RING-type E3 ubiquitin transferase (Os08g0110500), Oryza sativa

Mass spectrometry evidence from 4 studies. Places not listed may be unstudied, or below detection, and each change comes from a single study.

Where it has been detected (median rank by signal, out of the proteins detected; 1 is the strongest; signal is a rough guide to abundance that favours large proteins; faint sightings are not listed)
- leaf | no. 2000 of 7500 (3 studies, 1800 to 4500)
- seedling | no. 2100 of 4200 (1 study)
- seed | no. 3000 of 6000 (1 study)

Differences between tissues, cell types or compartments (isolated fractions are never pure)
- seed vs leaf — Oryza sativa — 1.9x lower (n=3)